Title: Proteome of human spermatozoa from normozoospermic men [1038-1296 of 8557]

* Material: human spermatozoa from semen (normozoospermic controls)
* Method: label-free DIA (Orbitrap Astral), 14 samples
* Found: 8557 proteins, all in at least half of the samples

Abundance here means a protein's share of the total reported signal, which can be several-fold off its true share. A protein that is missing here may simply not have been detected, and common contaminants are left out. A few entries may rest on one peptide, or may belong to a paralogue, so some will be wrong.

1038. Delta(3,5)-Delta(2,4)-dienoyl-CoA isomerase, mitochondrial (ECH1): 0.017%
1039. Izumo sperm-egg fusion protein 1 (IZUMO1): 0.017%
1040. Prostate stem cell antigen (PSCA): 0.017%
1041. Phosphomannomutase 2 (PMM2): 0.017%
1042. Coatomer subunit zeta-1 (COPZ1): 0.017%
1043. Polyunsaturated fatty acid lipoxygenase ALOX15B (ALOX15B): 0.017%
1044. Protein transport protein Sec61 subunit alpha isoform 1 (SEC61A1): 0.017%
1045. Bifunctional purine biosynthesis protein ATIC (ATIC): 0.017%
1046. Ly6/PLAUR domain-containing protein 4 (LYPD4): 0.017%
1047. Large ribosomal subunit protein eL15 (RPL15): 0.017%
1048. ADP/ATP translocase 3 (SLC25A6): 0.017%
1049. Protein pelota homolog (PELO): 0.017%
1050. Coiled-coil domain-containing protein 188 (CCDC188): 0.017%
1051. Ciliogenesis-associated TTC17-interacting protein (CATIP): 0.017%
1052. Signal peptide peptidase-like 2B (SPPL2B): 0.017%
1053. Leukotriene A-4 hydrolase (LTA4H): 0.017%
1054. Cytochrome c oxidase subunit 1 (MT-CO1): 0.017%
1055. Laminin subunit beta-2 (LAMB2): 0.017%
1056. Dynein axonemal heavy chain 3 (DNAH3): 0.017%
1057. Signal transducer and activator of transcription 1-alpha/beta (STAT1): 0.017%
1058. Cytosolic Fe-S cluster assembly factor NUBP2 (NUBP2): 0.017%
1059. Protein SGT1 homolog (SUGT1): 0.017%
1060. Carboxypeptidase E (CPE): 0.017%
1061. Succinate dehydrogenase [ubiquinone] cytochrome b small subunit, mitochondrial (SDHD): 0.016%
1062. Adenosine 5'-monophosphoramidase HINT1 (HINT1): 0.016%
1063. Syntaxin-binding protein 2 (STXBP2): 0.016%
1064. Eukaryotic translation initiation factor 2 subunit 3 (EIF2S3): 0.016%
1065. Golgi to ER traffic protein 4 homolog (GET4): 0.016%
1066. Lambda-crystallin homolog (CRYL1): 0.016%
1067. Cytochrome b5 type B (CYB5B): 0.016%
1068. Actin-related protein 2/3 complex subunit 2 (ARPC2): 0.016%
1069. NADH dehydrogenase [ubiquinone] 1 beta subcomplex subunit 5, mitochondrial (NDUFB5): 0.016%
1070. Uncharacterized protein C1orf202 (C1orf202): 0.016%
1071. Disintegrin and metalloproteinase domain-containing protein 29 (ADAM29): 0.016%
1072. NACHT, LRR and PYD domains-containing protein 13 (NLRP13): 0.016%
1073. Dynein regulatory complex subunit 5 (TCTE1): 0.016%
1074. E3 ubiquitin-protein ligase HUWE1 (HUWE1): 0.016%
1075. Uncharacterized protein C19orf18 (C19orf18): 0.016%
1076. Large ribosomal subunit protein uL5 (RPL11): 0.016%
1077. Serine protease 55 (PRSS55): 0.016%
1078. Vesicle-associated membrane protein 3 (VAMP3): 0.016%
1079. Endoplasmic reticulum-Golgi intermediate compartment protein 2 (ERGIC2): 0.016%
1080. ERO1-like protein beta (ERO1B): 0.016%
1081. Armadillo repeat-containing protein 8 (ARMC8): 0.016%
1082. Dynein regulatory complex subunit 4 (GAS8): 0.016%
1083. Large ribosomal subunit protein eL20 (RPL18A): 0.016%
1084. NADH dehydrogenase [ubiquinone] iron-sulfur protein 3, mitochondrial (NDUFS3): 0.016%
1085. Postacrosomal sheath WW domain-binding protein (WBP2NL): 0.016%
1086. Arylsulfatase B (ARSB): 0.016%
1087. DPY30 domain-containing protein 1 (DYDC1): 0.016%
1088. Protein phosphatase methylesterase 1 (PPME1): 0.016%
1089. Glutathione reductase, mitochondrial (GSR): 0.016%
1090. Collagen alpha-1(XVIII) chain (COL18A1): 0.016%
1091. Low molecular weight phosphotyrosine protein phosphatase (ACP1): 0.016%
1092. Eukaryotic translation initiation factor 3 subunit B (EIF3B): 0.016%
1093. SUN domain-containing protein 5 (SUN5): 0.016%
1094. Ribose-phosphate pyrophosphokinase 2 (PRPS2): 0.016%
1095. Thiamine-triphosphatase (THTPA): 0.016%
1096. S-adenosylhomocysteine hydrolase-like protein 1 (AHCYL1): 0.016%
1097. Uncharacterized protein SPEM3 (SPEM3): 0.016%
1098. Highly divergent homeobox (HDX): 0.016%
1099. Mitochondrial import receptor subunit TOM22 homolog (TOMM22): 0.016%
1100. N-terminal Xaa-Pro-Lys N-methyltransferase 1 (NTMT1): 0.016%
1101. Leucine-rich repeat-containing protein 59 (LRRC59): 0.016%
1102. Large ribosomal subunit protein eL33 (RPL35A): 0.016%
1103. Ribosome maturation protein SBDS (SBDS): 0.016%
1104. Prostaglandin E synthase (PTGES): 0.016%
1105. Transmembrane 9 superfamily member 1 (TM9SF1): 0.016%
1106. Pyridoxal kinase (PDXK): 0.016%
1107. Pericentrin (PCNT): 0.016%
1108. Geranylgeranyl transferase type-2 subunit alpha (RABGGTA): 0.016%
1109. Cytochrome c oxidase subunit 3 (MT-CO3): 0.016%
1110. Acylamino-acid-releasing enzyme (APEH): 0.016%
1111. Protein kish-A (TMEM167A): 0.016%
1112. Guanine nucleotide-binding protein G(s) subunit alpha isoforms XLas (GNAS): 0.016%
1113. Importin subunit alpha-3 (KPNA4): 0.016%
1114. Ubiquitin carboxyl-terminal hydrolase 4 (USP4): 0.016%
1115. Coatomer subunit gamma-1 (COPG1): 0.016%
1116. Aspartate-rich protein 1 (DRICH1): 0.016%
1117. Leucine-rich repeat-containing protein 23 (LRRC23): 0.016%
1118. Lysophospholipid acyltransferase 5 (LPCAT3): 0.016%
1119. Cytosolic purine 5'-nucleotidase (NT5C2): 0.016%
1120. Bifunctional coenzyme A synthase (COASY): 0.016%
1121. Armadillo repeat-containing protein 6 (ARMC6): 0.016%
1122. Arylamine N-acetyltransferase 1 (NAT1): 0.016%
1123. Glycogen debranching enzyme (AGL): 0.016%
1124. Lon protease homolog, mitochondrial (LONP1): 0.016%
1125. 6-phosphofructo-2-kinase/fructose-2,6-bisphosphatase 2 (PFKFB2): 0.015%
1126. Actin-related protein 3 (ACTR3): 0.015%
1127. Dynamin-2 (DNM2): 0.015%
1128. Histone deacetylase 11 (HDAC11): 0.015%
1129. Biliverdin reductase A (BLVRA): 0.015%
1130. Serine/threonine-protein phosphatase 2A catalytic subunit beta isoform (PPP2CB): 0.015%
1131. cAMP-dependent protein kinase catalytic subunit gamma (PRKACG): 0.015%
1132. Phosphatidylinositol 5-phosphate 4-kinase type-2 gamma (PIP4K2C): 0.015%
1133. Outer dynein arm-docking complex subunit 3 (ODAD3): 0.015%
1134. Phosphatidylethanolamine-binding protein 1 (PEBP1): 0.015%
1135. Ribosomal protein S6 kinase alpha-3 (RPS6KA3): 0.015%
1136. UMP-CMP kinase (CMPK1): 0.015%
1137. 6-phosphofructo-2-kinase/fructose-2,6-bisphosphatase 4 (PFKFB4): 0.015%
1138. Outer dynein arm-docking complex subunit 1 (ODAD1): 0.015%
1139. Gamma-secretase subunit APH-1B (APH1B): 0.015%
1140. Maestro heat-like repeat-containing protein family member 7 (MROH7): 0.015%
1141. Transmembrane emp24 domain-containing protein 2 (TMED2): 0.015%
1142. Fructose-bisphosphate aldolase C (ALDOC): 0.015%
1143. Disintegrin and metalloproteinase domain-containing protein 30 (ADAM30): 0.015%
1144. UDP-glucose 6-dehydrogenase (UGDH): 0.015%
1145. Transmembrane protein 11, mitochondrial (TMEM11): 0.015%
1146. Ketimine reductase mu-crystallin (CRYM): 0.015%
1147. Hexokinase HKDC1 (HKDC1): 0.015%
1148. Small ribosomal subunit protein uS12 (RPS23): 0.015%
1149. Translation initiation factor eIF2B subunit epsilon (EIF2B5): 0.015%
1150. Tumor protein p53-inducible protein 11 (TP53I11): 0.015%
1151. ADP-ribosyl cyclase/cyclic ADP-ribose hydrolase 1 (CD38): 0.015%
1152. Putative heat shock protein HSP 90-alpha A4 (HSP90AA4P): 0.015%
1153. Ras-related protein Rab-6D (RAB6D): 0.015%
1154. Spermatid maturation protein 1 (SPEM1): 0.015%
1155. LanC-like protein 2 (LANCL2): 0.015%
1156. Trifunctional purine biosynthetic protein adenosine-3 (GART): 0.015%
1157. Heat shock protein 105 kDa (HSPH1): 0.015%
1158. Coatomer subunit delta (ARCN1): 0.015%
1159. SPARC-related modular calcium-binding protein 1 (SMOC1): 0.015%
1160. Leucine-rich repeat and IQ domain-containing protein 4 (LRRIQ4): 0.015%
1161. Ciliary microtubule associated protein 1B (CIMAP1B): 0.015%
1162. Small ribosomal subunit protein eS7 (RPS7): 0.015%
1163. Serine/threonine-protein phosphatase 2B catalytic subunit gamma isoform (PPP3CC): 0.015%
1164. Large ribosomal subunit protein uL22 (RPL17): 0.015%
1165. Ferritin heavy chain (FTH1): 0.015%
1166. Large ribosomal subunit protein eL29 (RPL29): 0.015%
1167. CD9 antigen (CD9): 0.015%
1168. Peroxisomal membrane protein PMP34 (SLC25A17): 0.015%
1169. Inorganic pyrophosphatase (PPA1): 0.015%
1170. Cytoplasmic aconitate hydratase (ACO1): 0.015%
1171. DnaJ homolog subfamily C member 3 (DNAJC3): 0.015%
1172. Armadillo repeat-containing protein 3 (ARMC3): 0.015%
1173. Cilia- and flagella-associated protein 54 (CFAP54): 0.015%
1174. Tetratricopeptide repeat protein 12 (TTC12): 0.015%
1175. NADH dehydrogenase [ubiquinone] 1 beta subcomplex subunit 7 (NDUFB7): 0.015%
1176. Dolichol-phosphate mannosyltransferase subunit 1 (DPM1): 0.015%
1177. Trafficking protein particle complex subunit 3 (TRAPPC3): 0.015%
1178. Threonine synthase-like 1 (THNSL1): 0.015%
1179. Interferon-inducible double-stranded RNA-dependent protein kinase activator A (PRKRA): 0.015%
1180. Nuclear migration protein nudC (NUDC): 0.015%
1181. Inactive hydroxysteroid dehydrogenase-like protein 1 (HSDL1): 0.015%
1182. Signal transducer and activator of transcription 3 (STAT3): 0.015%
1183. Translation initiation factor eIF2B subunit beta (EIF2B2): 0.015%
1184. Pyrroline-5-carboxylate reductase 3 (PYCR3): 0.015%
1185. Dynactin subunit 3 (DCTN3): 0.015%
1186. Serine/threonine-protein kinase 26 (STK26): 0.015%
1187. FAD-linked sulfhydryl oxidase ALR (GFER): 0.015%
1188. Eukaryotic translation initiation factor 3 subunit F (EIF3F): 0.015%
1189. Apolipoprotein E (APOE): 0.015%
1190. Laminin subunit alpha-5 (LAMA5): 0.015%
1191. Cilia- and flagella-associated protein 65 (CFAP65): 0.015%
1192. Ras-related protein Rab-27B (RAB27B): 0.015%
1193. Serine/threonine-protein phosphatase 6 regulatory ankyrin repeat subunit A (ANKRD28): 0.015%
1194. Platelet-activating factor acetylhydrolase IB subunit beta (PAFAH1B1): 0.015%
1195. Matrix-remodeling-associated protein 5 (MXRA5): 0.015%
1196. Chaperone Ric-8A (RIC8A): 0.015%
1197. LETM1 domain-containing protein 1 (LETMD1): 0.015%
1198. Eukaryotic initiation factor 4A-II (EIF4A2): 0.015%
1199. Eukaryotic translation initiation factor 5B (EIF5B): 0.015%
1200. 3'(2'),5'-bisphosphate nucleotidase 1 (BPNT1): 0.014%
1201. Dynein axonemal intermediate chain 3 (DNAI3): 0.014%
1202. Acetyl-CoA acetyltransferase, cytosolic (ACAT2): 0.014%
1203. Signal transducer and activator of transcription 5A (STAT5A): 0.014%
1204. EF-hand calcium-binding domain-containing protein 10 (EFCAB10): 0.014%
1205. Tropomyosin alpha-3 chain (TPM3): 0.014%
1206. Shootin-1 (SHTN1): 0.014%
1207. Serine protease HTRA1 (HTRA1): 0.014%
1208. Adenosine 5'-monophosphoramidase HINT3 (HINT3): 0.014%
1209. Thiol S-methyltransferase TMT1A (TMT1A): 0.014%
1210. Metaxin-2 (MTX2): 0.014%
1211. Guanine nucleotide-binding protein-like 1 (GNL1): 0.014%
1212. Peroxisomal multifunctional enzyme type 2 (HSD17B4): 0.014%
1213. Heat shock 70 kDa protein 4 (HSPA4): 0.014%
1214. Pachytene checkpoint protein 2 homolog (TRIP13): 0.014%
1215. Large ribosomal subunit protein eL8 (RPL7A): 0.014%
1216. Tetratricopeptide repeat protein 29 (TTC29): 0.014%
1217. Nuclear transport factor 2 (NUTF2): 0.014%
1218. ATP-dependent RNA helicase DDX39A (DDX39A): 0.014%
1219. Nucleosome assembly protein 1-like 1 (NAP1L1): 0.014%
1220. Myeloid-derived growth factor (MYDGF): 0.014%
1221. F-box/WD repeat-containing protein 9 (FBXW9): 0.014%
1222. Lysosome-associated membrane glycoprotein 2 (LAMP2): 0.014%
1223. NADH dehydrogenase [ubiquinone] 1 alpha subcomplex subunit 5 (NDUFA5): 0.014%
1224. NEDD8-conjugating enzyme Ubc12 (UBE2M): 0.014%
1225. N-alpha-acetyltransferase 15, NatA auxiliary subunit (NAA15): 0.014%
1226. Nuclear pore glycoprotein p62 (NUP62): 0.014%
1227. Peptidyl-prolyl cis-trans isomerase FKBP11 (FKBP11): 0.014%
1228. Proteasome subunit alpha type-2 (PSMA2): 0.014%
1229. PITH domain-containing protein 1 (PITHD1): 0.014%
1230. Protein NipSnap homolog 2 (NIPSNAP2): 0.014%
1231. Unconventional myosin-VI (MYO6): 0.014%
1232. Putative tyrosine-protein phosphatase TPTE (TPTE): 0.014%
1233. Cytochrome P450 2J2 (CYP2J2): 0.014%
1234. ATP-binding cassette sub-family F member 1 (ABCF1): 0.014%
1235. Eukaryotic translation initiation factor 3 subunit I (EIF3I): 0.014%
1236. Nesprin-1 (SYNE1): 0.014%
1237. Protein transport protein Sec61 subunit beta (SEC61B): 0.014%
1238. Sperm-associated antigen 8 (SPAG8): 0.014%
1239. Retinol dehydrogenase 11 (RDH11): 0.014%
1240. Epimerase family protein SDR39U1 (SDR39U1): 0.014%
1241. Serine/threonine-protein phosphatase 6 regulatory subunit 1 (PPP6R1): 0.014%
1242. Lactoylglutathione lyase (GLO1): 0.014%
1243. 6-phosphogluconolactonase (PGLS): 0.014%
1244. Galectin-3-binding protein (LGALS3BP): 0.014%
1245. Proteasome adapter and scaffold protein ECM29 (ECPAS): 0.014%
1246. Charged multivesicular body protein 4b (CHMP4B): 0.014%
1247. Large ribosomal subunit protein uL3 (RPL3): 0.014%
1248. 1-phosphatidylinositol 4,5-bisphosphate phosphodiesterase eta-1 (PLCH1): 0.014%
1249. B-cell receptor-associated protein 31 (BCAP31): 0.014%
1250. Calpain small subunit 2 (CAPNS2): 0.014%
1251. Calpain small subunit 1 (CAPNS1): 0.014%
1252. CB1 cannabinoid receptor-interacting protein 1 (CNRIP1): 0.014%
1253. Thioredoxin domain-containing protein 17 (TXNDC17): 0.014%
1254. Ubiquitin-like-conjugating enzyme ATG3 (ATG3): 0.014%
1255. Sperm flagellar protein 2 (SPEF2): 0.014%
1256. Spermatogenesis-associated protein 20 (SPATA20): 0.014%
1257. Phospholipase A1 member A (PLA1A): 0.014%
1258. NADH dehydrogenase [ubiquinone] flavoprotein 1, mitochondrial (NDUFV1): 0.014%
1259. Exocyst complex component 3 (EXOC3): 0.014%
1260. Gelsolin (GSN): 0.014%
1261. Alpha-aminoadipic semialdehyde dehydrogenase (ALDH7A1): 0.014%
1262. Prostate and testis expressed protein 2 (PATE2): 0.014%
1263. Neutrophil defensin 1 (DEFA1): 0.014%
1264. ATP synthase peripheral stalk subunit F6, mitochondrial (ATP5PF): 0.014%
1265. Hydroxysteroid dehydrogenase-like protein 2 (HSDL2): 0.014%
1266. Calpain-1 catalytic subunit (CAPN1): 0.013%
1267. Octanoyl-[acyl-carrier-protein]:protein N-octanoyltransferase LIPT2, mitochondrial (LIPT2): 0.013%
1268. Dynein axonemal heavy chain 1 (DNAH1): 0.013%
1269. NADH dehydrogenase [ubiquinone] 1 beta subcomplex subunit 2, mitochondrial (NDUFB2): 0.013%
1270. ERO1-like protein alpha (ERO1A): 0.013%
1271. Uncharacterized protein C10orf62 (C10orf62): 0.013%
1272. Dynamin-like GTPase OPA1, mitochondrial (OPA1): 0.013%
1273. Casein kinase I isoform alpha (CSNK1A1): 0.013%
1274. CXXC motif containing zinc binding protein (CZIB): 0.013%
1275. 26S proteasome non-ATPase regulatory subunit 4 (PSMD4): 0.013%
1276. Vacuolar protein sorting-associated protein 26A (VPS26A): 0.013%
1277. 3-hydroxyisobutyryl-CoA hydrolase, mitochondrial (HIBCH): 0.013%
1278. Large ribosomal subunit protein uL13 (RPL13A): 0.013%
1279. Immediate early response 3-interacting protein 1 (IER3IP1): 0.013%
1280. Tomoregulin-2 (TMEFF2): 0.013%
1281. Eukaryotic translation initiation factor 4 gamma 1 (EIF4G1): 0.013%
1282. Alpha-2-HS-glycoprotein (AHSG): 0.013%
1283. SUN domain-containing protein 3 (SUN3): 0.013%
1284. Cilia- and flagella-associated protein 77 (CFAP77): 0.013%
1285. Transmembrane protein 53 (TMEM53): 0.013%
1286. COP9 signalosome complex subunit 6 (COPS6): 0.013%
1287. 1-acyl-sn-glycerol-3-phosphate acyltransferase gamma (AGPAT3): 0.013%
1288. Cilia- and flagella-associated protein 43 (CFAP43): 0.013%
1289. L-aminoadipate-semialdehyde dehydrogenase-phosphopantetheinyl transferase (AASDHPPT): 0.013%
1290. Testis-expressed protein 50 (TEX50): 0.013%
1291. GTPase-activating protein and VPS9 domain-containing protein 1 (GAPVD1): 0.013%
1292. Meiosis-specific nuclear structural protein 1 (MNS1): 0.013%
1293. Ribosomal protein eS27-like (RPS27L): 0.013%
1294. Phosphoacetylglucosamine mutase (PGM3): 0.013%
1295. Coiled-coil domain-containing protein 27 (CCDC27): 0.013%
1296. Serine/threonine-protein phosphatase 6 regulatory subunit 3 (PPP6R3): 0.013%